Targeted ceramide and sphingoid base panel in plasma of young human adults

Plasma from healthy young adults was measured at a single baseline visit, with no treatment. These samples served as a young reference group in a study of curcumin supplementation and vascular ageing. A targeted method measured ceramides with different acyl chain lengths together with sphingosine, sphinganine and sphingosine-1-phosphate (S1P).

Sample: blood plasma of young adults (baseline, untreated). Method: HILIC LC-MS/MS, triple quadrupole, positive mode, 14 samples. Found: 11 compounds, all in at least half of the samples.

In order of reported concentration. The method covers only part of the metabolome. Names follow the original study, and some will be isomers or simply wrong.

1. Cer with a 24:0 acyl chain
2. S1P
3. Cer with a 24:1 acyl chain
4. Cer 18:1;O2/22:0
5. Cer with a 16:0 acyl chain
6. Cer with a 18:0 acyl chain
7. Cer with a 20:0 acyl chain
8. Sphingosine
9. Cer with a 14:0 acyl chain
10. Sphinganine
11. Cer with a 18:1 acyl chain

Cer 24:0 is the most abundant species measured. S1P ranks second, ahead of Cer 24:1, Cer 22:0 and Cer 16:0. Sphingosine, sphinganine and the 14:0 and 18:1 ceramides are present only at low levels.